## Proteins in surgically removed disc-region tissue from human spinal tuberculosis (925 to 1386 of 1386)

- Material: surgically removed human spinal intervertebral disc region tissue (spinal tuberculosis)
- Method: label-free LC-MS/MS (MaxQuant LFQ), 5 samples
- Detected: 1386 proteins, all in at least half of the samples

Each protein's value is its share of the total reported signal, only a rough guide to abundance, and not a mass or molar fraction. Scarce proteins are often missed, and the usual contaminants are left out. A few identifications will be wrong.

symbol,name,amount (ppm)
KCNAB2,Voltage-gated potassium channel subunit beta-2,32
RPE,Ribulose-phosphate 3-epimerase,32
COX7A2,"Cytochrome c oxidase subunit 7A2, mitochondrial",32
AP1M1,AP-1 complex subunit mu-1,32
RPS15A,Small ribosomal subunit protein uS8,32
APOL2,Apolipoprotein L2,31
PCOLCE2,Procollagen C-endopeptidase enhancer 2,31
SORD,Sorbitol dehydrogenase,31
USP14,Ubiquitin carboxyl-terminal hydrolase 14,31
SERPINA7,Thyroxine-binding globulin,31
PSAT1,Phosphoserine aminotransferase,31
PLOD1,"Procollagen-lysine,2-oxoglutarate 5-dioxygenase 1",31
CTBP1,C-terminal-binding protein 1,31
EIF5AL1/EIF5A/EIF5A2,Eukaryotic translation initiation factor 5A-1-like,31
CPT1A,"Carnitine O-palmitoyltransferase 1, liver isoform",31
C5AR1,C5a anaphylatoxin chemotactic receptor 1,31
OXCT1,"Succinyl-CoA:3-ketoacid coenzyme A transferase 1, mitochondrial",31
GNB4,Guanine nucleotide-binding protein subunit beta-4,31
AKR7A2,Aflatoxin B1 aldehyde reductase member 2,31
NDUFA10,"NADH dehydrogenase [ubiquinone] 1 alpha subcomplex subunit 10, mitochondrial",30
ACOT1/ACOT2,Acyl-coenzyme A thioesterase 1,30
AEBP1,Adipocyte enhancer-binding protein 1,30
HLA-DRA,"HLA class II histocompatibility antigen, DR alpha chain",30
FKBP9,Peptidyl-prolyl cis-trans isomerase FKBP9,30
SYNE2,Nesprin-2,30
HVCN1,Voltage-gated hydrogen channel 1,30
ATP6V1H,V-type proton ATPase subunit H,30
RTRAF,"RNA transcription, translation and transport factor protein",30
GCLM,Glutamate--cysteine ligase regulatory subunit,30
TM9SF3,Transmembrane 9 superfamily member 3,29
PLCG2,"1-phosphatidylinositol 4,5-bisphosphate phosphodiesterase gamma-2",29
ATP5PD,"ATP synthase peripheral stalk subunit d, mitochondrial",29
LPA,Apolipoprotein(a),29
USP15,Ubiquitin carboxyl-terminal hydrolase 15,29
USP5,Ubiquitin carboxyl-terminal hydrolase 5,29
GBP5,Guanylate-binding protein 5,29
PLEK,Pleckstrin,29
ACAT2,"Acetyl-CoA acetyltransferase, cytosolic",29
NAE1,NEDD8-activating enzyme E1 regulatory subunit,29
DNAJC10,DnaJ homolog subfamily C member 10,29
SHBG,Sex hormone-binding globulin,28
ATP6V0A1,V-type proton ATPase 116 kDa subunit a 1,28
UQCRFS1/UQCRFS1P1,"Cytochrome b-c1 complex subunit Rieske, mitochondrial",28
MRI1,Methylthioribose-1-phosphate isomerase,28
APBB1IP,Amyloid beta A4 precursor protein-binding family B member 1-interacting protein,28
BLMH,Bleomycin hydrolase,28
CARS1,"Cysteine--tRNA ligase, cytoplasmic",28
DKFZp686N02209,Uncharacterized protein DKFZp686N02209,28
ME1,NADP-dependent malic enzyme,28
SERPINB9,Serpin B9,28
ECM1,Extracellular matrix protein 1,28
TRAP1,"Heat shock protein 75 kDa, mitochondrial",28
PRCP,Lysosomal Pro-X carboxypeptidase,28
PABPC4,Polyadenylate-binding protein 4,28
VPS26B,Vacuolar protein sorting-associated protein 26B,28
CCAR2,Cell cycle and apoptosis regulator protein 2,28
CD14,Monocyte differentiation antigen CD14,28
NDUFA8,NADH dehydrogenase [ubiquinone] 1 alpha subcomplex subunit 8,28
IGHV6-1,Immunoglobulin heavy variable 6-1,27
LCN2,Neutrophil gelatinase-associated lipocalin,27
RECQL,ATP-dependent DNA helicase Q1,27
RALB,Ras-related protein Ral-B,27
OAT,"Ornithine aminotransferase, mitochondrial",27
EPB41L2,Band 4.1-like protein 2,27
DIAPH1,Protein diaphanous homolog 1,27
NDUFS3,"NADH dehydrogenase [ubiquinone] iron-sulfur protein 3, mitochondrial",27
DNM1L,Dynamin-1-like protein,27
SGPL1,Sphingosine-1-phosphate lyase 1,26
ACSL3,Fatty acid CoA ligase Acsl3,26
TGM2,Protein-glutamine gamma-glutamyltransferase 2,26
MYO1G,Unconventional myosin-Ig,26
TBXAS1,Thromboxane-A synthase,26
OMD,Osteomodulin,26
EDIL3,EGF-like repeat and discoidin I-like domain-containing protein 3,26
BUB3,Mitotic checkpoint protein BUB3,26
LACTB,"Serine beta-lactamase-like protein LACTB, mitochondrial",26
AK4,"Adenylate kinase 4, mitochondrial",26
CKM,Creatine kinase M-type,26
CKAP4,Cytoskeleton-associated protein 4,26
FBLN2,Fibulin-2,26
TUBA4A,Tubulin alpha-4A chain,26
HPX,Hemopexin,26
UQCRH,"Cytochrome b-c1 complex subunit 6, mitochondrial",25
PARP1,Poly [ADP-ribose] polymerase 1,25
UBE2N/UBE2NL,Ubiquitin-conjugating enzyme E2 N,25
DMTN,Dematin,25
ESYT1,Extended synaptotagmin-1,25
HNRNPUL2,Heterogeneous nuclear ribonucleoprotein U-like protein 2,25
ACP5,Tartrate-resistant acid phosphatase type 5,25
TNFAIP6,Tumor necrosis factor-inducible gene 6 protein,25
DUSP23,Dual specificity protein phosphatase 23,25
RAB1A,Ras-related protein Rab-1A,25
SUB1,Activated RNA polymerase II transcriptional coactivator p15,25
SEC61B,Protein transport protein Sec61 subunit beta,25
UFL1,E3 UFM1-protein ligase 1,25
NIBAN1,Protein Niban 1,25
DYSF,Dysferlin,25
RPL38,Large ribosomal subunit protein eL38,25
ARHGEF2,Rho guanine nucleotide exchange factor 2,25
ASL,Argininosuccinate lyase,24
NCF4,Neutrophil cytosol factor 4,24
CSRP1,Cysteine and glycine-rich protein 1,24
RARS1,"Arginine--tRNA ligase, cytoplasmic",24
CLEC11A,C-type lectin domain family 11 member A,24
CNN2,Calponin-2,24
TIMP1,Metalloproteinase inhibitor 1,24
RO60,RNA-binding protein RO60,24
RAB35,Ras-related protein Rab-35,24
MMP8,Neutrophil collagenase,24
GSTK1,Glutathione S-transferase kappa 1,24
CXCL10,C-X-C motif chemokine 10,24
SACM1L,Phosphatidylinositol-3-phosphatase SAC1,24
PSME1,Proteasome activator complex subunit 1,24
RAB8B,Ras-related protein Rab-8B,24
SEC23B,Protein transport protein Sec23B,24
SERPINA10,Protein Z-dependent protease inhibitor,24
FRZB,Secreted frizzled-related protein 3,24
RDH11,Retinol dehydrogenase 11,24
SNU13,NHP2-like protein 1,23
PYCR2,Pyrroline-5-carboxylate reductase 2,23
SRP72,Signal recognition particle subunit SRP72,23
CYP1B1,Cytochrome P450 1B1,23
GAPVD1,GTPase-activating protein and VPS9 domain-containing protein 1,23
TIAL1,Nucleolysin TIAR,23
SEC61A1,Protein transport protein Sec61 subunit alpha isoform 1,23
CHP1,Calcineurin B homologous protein 1,23
YWHAE,14-3-3 protein epsilon,23
PPP1R7,Protein phosphatase 1 regulatory subunit 7,23
ARL6IP5,PRA1 family protein 3,23
BOLA2,BolA-like protein 2,23
SNRNP200,U5 small nuclear ribonucleoprotein 200 kDa helicase,23
TPSAB1,,23
GNA13,Guanine nucleotide-binding protein subunit alpha-13,23
PPM1F,Protein phosphatase 1F,23
GPX3,Glutathione peroxidase 3,22
UBAC1,Ubiquitin-associated domain-containing protein 1,22
LRRC59,Leucine-rich repeat-containing protein 59,22
KLKB1,Plasma kallikrein,22
CSTB,Cystatin-B,22
S100P,Protein S100-P,22
SET/SETSIP,Protein SET,22
TMED10,Transmembrane emp24 domain-containing protein 10,22
GSTM3,Glutathione S-transferase Mu 3,22
CPNE1,Copine-1,22
VPS16,Vacuolar protein sorting-associated protein 16 homolog,22
PGM2L1,"Glucose 1,6-bisphosphate synthase",22
PPP6R1,Serine/threonine-protein phosphatase 6 regulatory subunit 1,22
MAPK1,Mitogen-activated protein kinase 1,22
PAPSS1,Bifunctional 3'-phosphoadenosine 5'-phosphosulfate synthase 1,22
LRPPRC,"Leucine-rich PPR motif-containing protein, mitochondrial",22
IPO5,Importin-5,22
CPS1,"Carbamoyl-phosphate synthase [ammonia], mitochondrial",22
FDPS,Farnesyl pyrophosphate synthase,22
SMOC1,SPARC-related modular calcium-binding protein 1,21
EIF3F,Eukaryotic translation initiation factor 3 subunit F,21
HSPH1,Heat shock protein 105 kDa,21
CHI3L1,Chitinase-3-like protein 1,21
ECHDC1,Ethylmalonyl-CoA decarboxylase,21
SRPX2,Sushi repeat-containing protein SRPX2,21
HP1BP3,Heterochromatin protein 1-binding protein 3,21
CHI3L2,Chitinase-3-like protein 2,21
IgH,Ig heavy chain variable region,21
PPT1,Palmitoyl-protein thioesterase 1,21
ABCD1,ATP-binding cassette sub-family D member 1,21
PTMA,Prothymosin alpha,21
CAMK2D,Calcium/calmodulin-dependent protein kinase type II subunit delta,21
PYCR3,Pyrroline-5-carboxylate reductase 3,21
HNRNPUL1,Heterogeneous nuclear ribonucleoprotein U-like protein 1,21
IPO9,Importin-9,20
ANKFY1,Rabankyrin-5,20
RIC8A/RIC8B,Chaperone Ric-8A,20
HINT2,Adenosine 5'-monophosphoramidase HINT2,20
GPS1,COP9 signalosome complex subunit 1,20
P3H1,Prolyl 3-hydroxylase 1,20
ERLIN2/ERLIN1,Erlin-2,20
LIMS1,LIM and senescent cell antigen-like-containing domain protein 1,20
SPCS3,Signal peptidase complex subunit 3,20
SEC14L4,SEC14-like protein 4,20
CRTAC1,Cartilage acidic protein 1,20
IGLV4-69,Immunoglobulin lambda variable 4-69,20
SCYL1,N-terminal kinase-like protein,20
TWF1,Twinfilin-1,20
ALDH1B1,"Aldehyde dehydrogenase X, mitochondrial",20
PLTP,Phospholipid transfer protein,20
AMPD3,AMP deaminase 3,20
PSMB8,Proteasome subunit beta type-8,20
IAH1,Isoamyl acetate-hydrolyzing esterase 1 homolog,20
FN3KRP,Ketosamine-3-kinase,20
AP2A2,AP-2 complex subunit alpha-2,19
WDFY4,WD repeat- and FYVE domain-containing protein 4,19
SSR3,Translocon-associated protein subunit gamma,19
TIMP3,Metalloproteinase inhibitor 3,19
EIF2S2,Eukaryotic translation initiation factor 2 subunit 2,19
VPS29,Vacuolar protein sorting-associated protein 29,19
CFI,Complement factor I,19
LRG1,Leucine-rich alpha-2-glycoprotein,19
TMED9,Transmembrane emp24 domain-containing protein 9,19
ATL3,Atlastin-3,19
YWHAH,14-3-3 protein eta,19
GNL1,Guanine nucleotide-binding protein-like 1,19
CPN1,Carboxypeptidase N catalytic chain,19
MBL2,Mannose-binding protein C,19
CUL1,Cullin-1,19
TMEM33,Transmembrane protein 33,19
DPP9,Dipeptidyl peptidase 9,18
TPM4,Tropomyosin alpha-4 chain,18
TUBB2A/TUBB2B,Tubulin beta-2A chain,18
DYNC1I2,Cytoplasmic dynein 1 intermediate chain 2,18
PYCR1,"Pyrroline-5-carboxylate reductase 1, mitochondrial",18
NIT2,Omega-amidase NIT2,18
DCTN4,Dynactin subunit 4,18
SDHB,"Succinate dehydrogenase [ubiquinone] iron-sulfur subunit, mitochondrial",18
AGL,Glycogen debranching enzyme,18
STRAP,Serine-threonine kinase receptor-associated protein,18
DDX5,Probable ATP-dependent RNA helicase DDX5,18
GRK2/GRK3,Beta-adrenergic receptor kinase 1,18
YWHAQ,14-3-3 protein theta,18
ABI1,Abl interactor 1,18
PDIA4,Protein disulfide-isomerase A4,18
ADA,Adenosine deaminase,18
IARS1,"Isoleucine--tRNA ligase, cytoplasmic",18
ILF2,Interleukin enhancer-binding factor 2,18
SLK,STE20-like serine/threonine-protein kinase,18
COL18A1,Collagen alpha-1(XVIII) chain,17
ESYT2,Extended synaptotagmin-2,17
RSU1,Ras suppressor protein 1,17
SLC3A2,Amino acid transporter heavy chain SLC3A2,17
VPS4A,Vacuolar protein sorting-associated protein 4A,17
HNMT,Histamine N-methyltransferase,17
LASP1/NEBL,LIM and SH3 domain protein 1,17
PLIN1,Perilipin-1,17
APOL3,Apolipoprotein L3,17
HARS1,"Histidine--tRNA ligase, cytoplasmic",17
MMP2,72 kDa type IV collagenase,17
OXSR1,Serine/threonine-protein kinase OSR1,17
RTCA,RNA 3'-terminal phosphate cyclase,17
SNX1,Sorting nexin-1,17
PTGES2,Prostaglandin E synthase 2,17
SYK,Tyrosine-protein kinase SYK,17
IDO1,"Indoleamine 2,3-dioxygenase 1",17
EIF3C,Eukaryotic translation initiation factor 3 subunit C,17
RANGAP1,Ran GTPase-activating protein 1,17
CPB2,Carboxypeptidase B2,16
ACOT7,Cytosolic acyl coenzyme A thioester hydrolase,16
EIF3I,Eukaryotic translation initiation factor 3 subunit I,16
HK2,Hexokinase-2,16
IDH3A,"Isocitrate dehydrogenase [NAD] subunit alpha, mitochondrial",16
H1-2,Histone H1.2,16
TXNRD1,"Thioredoxin reductase 1, cytoplasmic",16
MICAL1,[F-actin]-monooxygenase MICAL1,16
DOCK2,Dedicator of cytokinesis protein 2,16
U77,Helicase,16
CALM3/CALM2/CALM1,Calmodulin-3,16
GALE,UDP-glucose 4-epimerase,16
CHADL,Chondroadherin-like protein,16
GLOD4,Glyoxalase domain-containing protein 4,16
PSME2,Proteasome activator complex subunit 2,16
ITLN1/ITLN2,Intelectin-1,16
MMAA,"Methylmalonic aciduria type A protein, mitochondrial",16
SRP9,Signal recognition particle 9 kDa protein,16
NCF1/NCF1B/NCF1C,Neutrophil cytosol factor 1,16
WDR77,Methylosome protein WDR77,16
PMPCA,Mitochondrial-processing peptidase subunit alpha,15
UBE4A,Ubiquitin conjugation factor E4 A,15
SMOC2,SPARC-related modular calcium-binding protein 2,15
TNNI1,"Troponin I, slow skeletal muscle",15
NDUFB5,"NADH dehydrogenase [ubiquinone] 1 beta subcomplex subunit 5, mitochondrial",15
PAK2/PAK3,Serine/threonine-protein kinase PAK 2,15
PPCS,Phosphopantothenate--cysteine ligase,15
PRDX4,Peroxiredoxin-4,15
RHCE,Blood group Rh(CE) polypeptide,15
GLIPR2,Golgi-associated plant pathogenesis-related protein 1,15
CPOX,"Oxygen-dependent coproporphyrinogen-III oxidase, mitochondrial",15
HPR,Haptoglobin-related protein,15
ADSS2,Adenylosuccinate synthetase isozyme 2,15
PLOD2,"Procollagen-lysine,2-oxoglutarate 5-dioxygenase 2",15
HNRNPA3,Heterogeneous nuclear ribonucleoprotein A3,15
XIRP2,Xin actin-binding repeat-containing protein 2,15
MAN2B1,Lysosomal alpha-mannosidase,15
COPS4,COP9 signalosome complex subunit 4,15
AGPS,"Alkyldihydroxyacetonephosphate synthase, peroxisomal",15
HEBP1,Heme-binding protein 1,15
SEMA3A,Semaphorin-3A,15
MARCKS,Myristoylated alanine-rich C-kinase substrate,15
PTPRE,Receptor-type tyrosine-protein phosphatase epsilon,15
SRP19,Signal recognition particle 19 kDa protein,14
NDUFA4,Cytochrome c oxidase subunit NDUFA4,14
ADRM1,Proteasomal ubiquitin receptor ADRM1,14
MYH7,Myosin-7,14
Q86TT1,Full-length cDNA clone CS0DD006YL02 of Neuroblastoma of Homo sapiens (human),14
RPS28,Small ribosomal subunit protein eS28,14
HBQ1,Hemoglobin subunit theta-1,14
RAB5B,Ras-related protein Rab-5B,14
ARHGDIA,Rho GDP-dissociation inhibitor 1,14
PHOSPHO1,Phosphoethanolamine/phosphocholine phosphatase,14
UBA3,NEDD8-activating enzyme E1 catalytic subunit,14
SEC24A,Protein transport protein Sec24A,14
GZMK,Granzyme K,14
MATR3,Matrin-3,14
HIBCH,"3-hydroxyisobutyryl-CoA hydrolase, mitochondrial",14
RPL39P5/RPL39,Putative ribosomal protein eL39-like 5,14
HEL-S-61,Kinesin-like protein,14
MAP2K2,Dual specificity mitogen-activated protein kinase kinase 2,14
CPNE3,Copine-3,14
CIT,Citron Rho-interacting kinase,14
IQGAP2,Ras GTPase-activating-like protein IQGAP2,14
CFHR3,Complement factor H-related protein 3,14
ECHS1,"Enoyl-CoA hydratase, mitochondrial",14
COPE,Coatomer subunit epsilon,14
AP2B1,AP-2 complex subunit beta,14
RARRES2,Retinoic acid receptor responder protein 2,14
PPP1CC,Serine/threonine-protein phosphatase PP1-gamma catalytic subunit,14
NACA,Nascent polypeptide-associated complex subunit alpha,14
CPT2,"Carnitine O-palmitoyltransferase 2, mitochondrial",14
CANX,Calnexin,14
RAB21,Ras-related protein Rab-21,14
ARHGAP25,Rho GTPase-activating protein 25,14
HBM,Hemoglobin subunit mu,14
CCDC93,Coiled-coil domain-containing protein 93,13
HHIPL2,HHIP-like protein 2,13
ATP2A3,Sarcoplasmic/endoplasmic reticulum calcium ATPase 3,13
PTPN1,Tyrosine-protein phosphatase non-receptor type 1,13
OPA1,"Dynamin-like GTPase OPA1, mitochondrial",13
CCDC22,Coiled-coil domain-containing protein 22,13
CMBL,Carboxymethylenebutenolidase homolog,13
FAM120A,Constitutive coactivator of PPAR-gamma-like protein 1,13
FAF2,FAS-associated factor 2,13
EIF5,Eukaryotic translation initiation factor 5,13
IL17B,Interleukin-17B,13
ALDH3A2,Aldehyde dehydrogenase family 3 member A2,13
CRYZ,Quinone oxidoreductase,13
TES,Testin,13
GYG1,Glycogenin-1,13
PREP,Prolyl endopeptidase,13
CFD,Complement factor D,13
PRKAR2B,cAMP-dependent protein kinase type II-beta regulatory subunit,13
PKN1,Serine/threonine-protein kinase N1,13
ETFDH,"Electron transfer flavoprotein-ubiquinone oxidoreductase, mitochondrial",13
SRP14,Signal recognition particle 14 kDa protein,13
ALPL,"Alkaline phosphatase, tissue-nonspecific isozyme",13
PPP1CB,Serine/threonine-protein phosphatase PP1-beta catalytic subunit,13
ABCB6,ATP-binding cassette sub-family B member 6,13
STK24,Serine/threonine-protein kinase 24,13
NOP56,Nucleolar protein 56,13
GLUL,Glutamine synthetase,13
IGLC7,Immunoglobulin lambda constant 7,13
PPP2R2A/PPP2R2C,Serine/threonine-protein phosphatase 2A 55 kDa regulatory subunit B alpha isoform,13
CUL5,Cullin-5,13
RPA1,Replication protein A 70 kDa DNA-binding subunit,13
ATP5MK,"ATP synthase F(0) complex subunit k, mitochondrial",13
PSMD7,26S proteasome non-ATPase regulatory subunit 7,12
CCN2,CCN family member 2,12
IGHV3-49,Immunoglobulin heavy variable 3-49,12
ALDH1L2,Mitochondrial 10-formyltetrahydrofolate dehydrogenase,12
FGFBP2,Fibroblast growth factor-binding protein 2,12
NAXD,ATP-dependent (S)-NAD(P)H-hydrate dehydratase,12
PAICS,Bifunctional phosphoribosylaminoimidazole carboxylase/phosphoribosylaminoimidazole succinocarboxamide synthetase,12
TMOD1,Tropomodulin-1,12
TBCEL,Tubulin-specific chaperone cofactor E-like protein,12
RPLP2,Large ribosomal subunit protein P2,12
SRRT,Serrate RNA effector molecule homolog,12
CUL2,Cullin-2,12
ABCF1,ATP-binding cassette sub-family F member 1,12
TNNT1,"Troponin T, slow skeletal muscle",12
PSMD9,26S proteasome non-ATPase regulatory subunit 9,12
VAV1,Proto-oncogene vav,12
MFAP4,Microfibril-associated glycoprotein 4,12
GP5,Platelet glycoprotein V,12
GCDH,"Glutaryl-CoA dehydrogenase, mitochondrial",12
PLAA,Phospholipase A-2-activating protein,12
ANXA4,Annexin A4,12
ADSS1,Adenylosuccinate synthetase isozyme 1,12
DDB1,DNA damage-binding protein 1,12
HMGCL,"Hydroxymethylglutaryl-CoA lyase, mitochondrial",11
TUBG2/TUBG1,Tubulin gamma-2 chain,11
BRK1,Protein BRICK1,11
PARP14,Protein mono-ADP-ribosyltransferase PARP14,11
SNRPF,Small nuclear ribonucleoprotein F,11
DNAJA1,DnaJ homolog subfamily A member 1,11
UPF1,Regulator of nonsense transcripts 1,11
ARHGAP4,Rho GTPase-activating protein 4,11
CYTL1,Cytokine-like protein 1,11
GCN1,Stalled ribosome sensor GCN1,11
IGHV3-72,Immunoglobulin heavy variable 3-72,11
PSMD13,26S proteasome non-ATPase regulatory subunit 13,11
CYFIP2,Cytoplasmic FMR1-interacting protein 2,11
GPD1,"Glycerol-3-phosphate dehydrogenase [NAD(+)], cytoplasmic",11
RBBP4,Histone-binding protein RBBP4,11
HBG2,Hemoglobin subunit gamma 2,11
BTK,Tyrosine-protein kinase BTK,11
RDX,Radixin,11
UBE2L6,Ubiquitin/ISG15-conjugating enzyme E2 L6,11
SERPINE1,Plasminogen activator inhibitor 1,11
EML2,Echinoderm microtubule-associated protein-like 2,10
SPTAN1,"Spectrin alpha chain, non-erythrocytic 1",10
TFAM,"Transcription factor A, mitochondrial",10
RBP4,Retinol-binding protein 4,10
COPS3,COP9 signalosome complex subunit 3,10
PYGM,"Glycogen phosphorylase, muscle form",10
PC,"Pyruvate carboxylase, mitochondrial",10
PMM2,Phosphomannomutase 2,10
IGFBP5,Insulin-like growth factor-binding protein 5,10
HSDL2,Hydroxysteroid dehydrogenase-like protein 2,10
HNRNPAB,Heterogeneous nuclear ribonucleoprotein A/B,10
STAT3,Signal transducer and activator of transcription 3,10
CTPS2,CTP synthase 2,9.9
GBP2,Guanylate-binding protein 2,9.9
PRPF6,Pre-mRNA-processing factor 6,9.8
LAMTOR1,Ragulator complex protein LAMTOR1,9.7
HDAC2/HDAC1,Histone deacetylase 2,9.7
STK4,Serine/threonine-protein kinase 4,9.6
ACAA1,"3-ketoacyl-CoA thiolase, peroxisomal",9.6
CSPG4,Chondroitin sulfate proteoglycan 4,9.5
DGLUCY,"D-glutamate cyclase, mitochondrial",9.5
ARHGAP45,Rho GTPase-activating protein 45,9.4
SF3B1,Splicing factor 3B subunit 1,9.2
MMP12,Macrophage metalloelastase,9.1
SEPTIN11,Septin-11,9
A0A109PSY4,MS-A1 light chain variable region,8.8
EIF3D,Eukaryotic translation initiation factor 3 subunit D,8.6
UFC1,Ubiquitin-fold modifier-conjugating enzyme 1,8.6
ANGPTL2,Angiopoietin-related protein 2,8.5
GIT2,GIT ArfGAP 2,8.5
COTL1,Coactosin-like protein,8.5
MXRA5,Matrix-remodeling-associated protein 5,8.4
NSUN2,RNA cytosine C(5)-methyltransferase NSUN2,8.4
UQCRB,Cytochrome b-c1 complex subunit 7,8.3
ACTN2,Alpha-actinin-2,8.2
EFTUD2,116 kDa U5 small nuclear ribonucleoprotein component,8.2
CPNE2,Copine-2,8
IGKV4-1,Immunoglobulin kappa variable 4-1,7.7
NSFL1C,NSFL1 cofactor p47,7.6
SEMA3C,Semaphorin-3C,7.5
TRADD,Tumor necrosis factor receptor type 1-associated DEATH domain protein,7.5
CTPS1,CTP synthase 1,7.3
TUBB6,Tubulin beta-6 chain,7.3
H1-3,Histone H1.3,7.2
LTBP2,Latent-transforming growth factor beta-binding protein 2,7.1
GLB1,Beta-galactosidase,7
IGFBP7,Insulin-like growth factor-binding protein 7,6.9
PPP1CA,Serine/threonine-protein phosphatase PP1-alpha catalytic subunit,6.9
CKMT1A/CKMT2,"Creatine kinase U-type, mitochondrial",6.8
SDSL,Serine dehydratase-like,6.8
MATN3,Matrilin-3,6.7
DKK1,Dickkopf-related protein 1,6.5
ZNF219,Zinc finger protein 219,6.5
ERH,Enhancer of rudimentary homolog,6.3
ITIH5,Inter-alpha-trypsin inhibitor heavy chain H5,6.2
CES1/CES1P1,Liver carboxylesterase 1,6.1
CRLF3,Cytokine receptor-like factor 3,6
MIA,Melanoma-derived growth regulatory protein,5.6
TNNT3,"Troponin T, fast skeletal muscle",5.6
THBS2,Thrombospondin-2,5.4
NT5C3A,Cytosolic 5'-nucleotidase 3A,5.3
CFL2,Cofilin-2,5.2
ANXA7,Annexin A7,5.2
DNAJB2,DnaJ homolog subfamily B member 2,5.1
LOXL2,Lysyl oxidase homolog 2,5
B4DUI8,"cDNA FLJ52761, highly similar to Actin, aortic smooth muscle",4.9
LOXL3,Lysyl oxidase homolog 3,4.7
CTSK,Cathepsin K,4.3
DYNLRB1/DYNLRB2,Dynein light chain roadblock-type 1,4.1